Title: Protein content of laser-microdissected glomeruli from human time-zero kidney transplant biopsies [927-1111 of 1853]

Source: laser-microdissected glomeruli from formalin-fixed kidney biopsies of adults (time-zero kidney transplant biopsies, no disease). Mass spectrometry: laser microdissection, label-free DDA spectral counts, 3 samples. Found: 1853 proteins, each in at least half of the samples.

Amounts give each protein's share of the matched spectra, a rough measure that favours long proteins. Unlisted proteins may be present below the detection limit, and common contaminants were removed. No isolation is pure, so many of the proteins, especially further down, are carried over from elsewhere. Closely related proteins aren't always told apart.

927. VAPA	0.022%
928. SBDS	0.022%
929. SIRPA	0.022%
930. ARL6IP5	0.022%
931. SEPTIN5	0.022%
932. CPNE8	0.022%
933. CSNK2A1	0.022%
934. HPRT1	0.022%
935. MTDH	0.022%
936. ABRACL	0.021%
937. DYNC1LI2	0.021%
938. SF1	0.021%
939. CLTA	0.021%
940. ATP6V1B2	0.021%
941. TBCA	0.021%
942. LTA4H	0.021%
943. HPGD	0.021%
944. ATP5PD	0.021%
945. HNRNPH2	0.021%
946. ATL3	0.021%
947. SYNE2	0.021%
948. MAPT	0.021%
949. TMEM43	0.021%
950. PIGR	0.021%
951. STT3B	0.021%
952. BLMH	0.021%
953. GPX3	0.021%
954. COPB1	0.021%
955. RAB10	0.021%
956. S100A4	0.021%
957. FARSB	0.021%
958. SLC25A3	0.021%
959. ESYT2	0.021%
960. CMPK1	0.02%
961. SUCLG1	0.02%
962. SLC25A11	0.02%
963. SET	0.02%
964. RPL19	0.02%
965. G3BP1	0.02%
966. SH3BGRL2	0.02%
967. RUVBL2	0.02%
968. CMBL	0.02%
969. CSPG4	0.02%
970. C6	0.02%
971. RPL9	0.02%
972. ALAD	0.02%
973. APOA2	0.02%
974. RUVBL1	0.02%
975. ARPC5	0.02%
976. PSMD3	0.02%
977. STX12	0.02%
978. RPL27A	0.02%
979. AHSG	0.02%
980. PHACTR4	0.02%
981. STK24	0.02%
982. XPO1	0.02%
983. SORT1	0.02%
984. RBM39	0.02%
985. PSMA5	0.02%
986. LAMB1	0.02%
987. ASAH1	0.02%
988. HNRNPDL	0.02%
989. UBE2L3	0.02%
990. DNAJA2	0.02%
991. CPNE1	0.02%
992. ANO6	0.02%
993. GRB2	0.02%
994. IGFBP7	0.02%
995. RPL11	0.02%
996. SRSF3	0.02%
997. HBG2	0.02%
998. TNPO1	0.02%
999. UBE2N	0.02%
1000. SPR	0.02%
1001. PTGES3	0.02%
1002. LIN7C	0.02%
1003. A1BG	0.02%
1004. HIP1	0.02%
1005. GPD1L	0.02%
1006. GPX1	0.02%
1007. SH3GLB1	0.02%
1008. IST1	0.019%
1009. DNPH1	0.019%
1010. LRP1	0.019%
1011. POSTN	0.019%
1012. PSMD13	0.019%
1013. CYB5R1	0.019%
1014. UGP2	0.019%
1015. CPM	0.019%
1016. RPL36	0.019%
1017. VPS29	0.019%
1018. REEP5	0.019%
1019. RPS27	0.019%
1020. MTCH2	0.019%
1021. HADH	0.019%
1022. GNA13	0.019%
1023. GSTO1	0.019%
1024. KARS1	0.019%
1025. TMED10	0.019%
1026. UGGT1	0.019%
1027. PDCD6	0.019%
1028. RPL34	0.019%
1029. TFG	0.019%
1030. CDKN1C	0.019%
1031. ARL8A	0.019%
1032. TSPAN9	0.018%
1033. TWF2	0.018%
1034. RPS25	0.018%
1035. DAB2	0.018%
1036. BGN	0.018%
1037. TPT1	0.018%
1038. CASKIN2	0.018%
1039. PSMC1	0.018%
1040. IVD	0.018%
1041. CALU	0.018%
1042. ASMTL	0.018%
1043. RPL35A	0.018%
1044. KHK	0.018%
1045. AFAP1L2	0.018%
1046. SRSF4	0.018%
1047. PFKM	0.018%
1048. AHCYL1	0.018%
1049. EML3	0.018%
1050. AKR1B1	0.018%
1051. UBXN1	0.018%
1052. PPP2R2A	0.018%
1053. SH3GLB2	0.018%
1054. SUN1	0.018%
1055. SSBP1	0.018%
1056. RAP1A	0.018%
1057. RBM3	0.018%
1058. TXNDC17	0.018%
1059. ERH	0.018%
1060. EPS8L2	0.018%
1061. NECTIN2	0.018%
1062. PCBD1	0.018%
1063. RPS12	0.018%
1064. SRSF10	0.018%
1065. CCDC6	0.018%
1066. TMOD1	0.018%
1067. NIT1	0.018%
1068. PHLDB1	0.018%
1069. PSMC6	0.018%
1070. PTK2	0.018%
1071. SAFB	0.018%
1072. SRSF2	0.018%
1073. UACA	0.018%
1074. NAMPT	0.018%
1075. PCK1	0.018%
1076. LGALS7	0.018%
1077. DAAM2	0.018%
1078. SCRN1	0.018%
1079. RPS21	0.018%
1080. FKBP5	0.017%
1081. SART3	0.017%
1082. DDX6	0.017%
1083. PSMB4	0.017%
1084. ECM1	0.017%
1085. ERLIN2	0.017%
1086. HDGFL2	0.017%
1087. HARS1	0.017%
1088. CD34	0.017%
1089. EIF3B	0.017%
1090. CBX3	0.017%
1091. TUBA1A	0.017%
1092. BST2	0.017%
1093. SNRPD2	0.017%
1094. USP14	0.017%
1095. PSMB8	0.017%
1096. EIF2S1	0.017%
1097. SNRPB	0.017%
1098. GNAQ	0.017%
1099. NDUFA4	0.017%
1100. C4A	0.017%
1101. PLPP3	0.017%
1102. RPS24	0.017%
1103. SUB1	0.017%
1104. OLA1	0.017%
1105. RPS17	0.017%
1106. SDHB	0.017%
1107. RPL37A	0.017%
1108. CD81	0.017%
1109. AARS1	0.017%
1110. SRP9	0.017%
1111. LPA	0.017%